**Rattus norvegicus Srsf5 Serine/arginine-rich splicing factor 5 [Q09167]**

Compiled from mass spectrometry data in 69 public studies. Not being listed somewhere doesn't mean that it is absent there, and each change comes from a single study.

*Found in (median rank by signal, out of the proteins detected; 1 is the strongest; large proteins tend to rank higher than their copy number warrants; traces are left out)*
- spleen	#170 of 2600 (1 study)
- atrial cardiomyocytes	#280 of 4400 (1 study)
- cerebellum molecular layer	#320 of 5100 (1 study)
- lung	#330 of 5100 (3 studies, 220 to 380)
- cerebellar white matter	#430 of 4900 (1 study)
- testis	#380 of 3000 (4 studies, 93 to 810)
- INS-1 cells	#520 of 5000 (1 study)
- submandibular gland	#520 of 4700 (1 study)
- glomerulus	#880 of 6200 (1 study)
- skeletal muscle	#590 of 2600 (2 studies, 500 to 690)
- astrocytes	#710 of 3700 (1 study)
- INS-1E cells	#940 of 6300 (2 studies, 740 to 1100)
- R28 cells	#830 of 4200 (1 study)
- INS-1 832/13 cells	#860 of 3200 (1 study)
- PC12 cells	#960 of 3600 (3 studies, 570 to 1200)
- retina	#420 of 690 (1 study)
- cultured neuronal cells	#1400 of 6300 (1 study)
- liver	#1100 of 3500 (9 studies, middle half 950 to 1500)
- heart primordium	#1600 of 7200 (1 study)
- bone marrow mesenchymal stromal cells	#1600 of 7300 (1 study)
- thymus	#1200 of 3800 (1 study)
- RCS cells	#1100 of 3400 (1 study)
- kidney tubules	#1500 of 5900 (1 study)
- C6 cells	#730 of 1300 (1 study)
- cardiomyocytes	#1300 of 3500 (4 studies, 650 to 1800)
- medial amygdala	#1500 of 4500 (1 study)
- visual cortex	#990 of 1900 (1 study)
- kidney	#1400 of 4000 (6 studies, 600 to 3500)
- primitive heart tube	#2000 of 7100 (1 study)
- cortical neurons	#1700 of 4700 (1 study)
- cardiomyocyte-neuron co-culture	#1300 of 2500 (1 study)
- cardiac fibroblasts	#1400 of 2800 (1 study)
- lateral septum	#1700 of 3800 (1 study)
- NR8383 cells	#2400 of 6000 (1 study)
- heart	#2100 of 4400 (5 studies, 680 to 2700)
- brain	#1900 of 3200 (7 studies, 720 to 2500)
- right atrium	#2600 of 5700 (1 study)
- spermatids	#2300 of 4200 (1 study)
- cerebral cortex	#2200 of 3900 (1 study)
- left atrium	#2900 of 5600 (1 study)
- spermatocytes	#2600 of 4300 (1 study)
- heart left ventricle	#2300 of 3300 (3 studies, 1100 to 2600)
- hippocampus	#3100 of 5600 (5 studies, 2200 to 3800)
- trigeminal ganglion	#2900 of 4800 (1 study)
- right ventricle	#3000 of 5300 (1 study)
- left ventricle	#3200 of 5400 (1 study)
- neurointermediate lobe of pituitary	#3800 of 7400 (2 studies, 2600 to 5000)
- frontal cortex	#3400 of 5800 (2 studies, 2300 to 4500)

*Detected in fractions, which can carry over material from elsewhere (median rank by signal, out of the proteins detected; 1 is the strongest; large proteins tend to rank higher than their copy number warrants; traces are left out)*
- INS-1E cells, nucleus	#90 of 9300 (1 study)
- forebrain, nucleus	#78 of 850 (1 study)
- liver, microsomes	#560 of 5400 (1 study)
- INS-1E cells, membranes	#1500 of 9300 (1 study)
- L6 myoblasts, membranes	#1700 of 6200 (1 study)

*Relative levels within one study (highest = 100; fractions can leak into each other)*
- testis 100, spleen 65, lung 37, liver 27, down to skeletal muscle 15
- testis 100, lung 39, skeletal muscle 29, kidney 29
- fractions of INS-1E cells: nucleus 100, whole 8, membranes 3, cytoplasm 1

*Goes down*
- 3 days of differentiation vs undifferentiated myoblasts — membrane-enriched fraction of rat L6 myoblast cell line differentiated into myotubes — 1.7x (n=3)
- 7-day myotubes vs undifferentiated myoblasts — membrane-enriched fraction of rat L6 myoblast cell line differentiated into myotubes — 1.9x (n=3)

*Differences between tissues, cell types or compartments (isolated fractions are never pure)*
- defect callus with scaffold vs contralateral bone, diabetic rats, 21 days — femoral bone tissue of rats — 1.4x lower (n=4)
- cytoplasm vs total lysate — Rattus norvegicus INS-1E cells — 24x lower (n=3)
- membrane fraction vs total lysate — Rattus norvegicus INS-1E cells — 3.1x lower (n=3)
- nucleus vs total lysate — Rattus norvegicus INS-1E cells — 12x higher (n=3)
- testis vs liver, both fresh frozen — Rattus norvegicus — 2.9x higher (n=4)
- testis vs kidney — Rattus norvegicus — 3.1x higher (n=4)
- testis vs liver — Rattus norvegicus — 2.4x higher (n=3)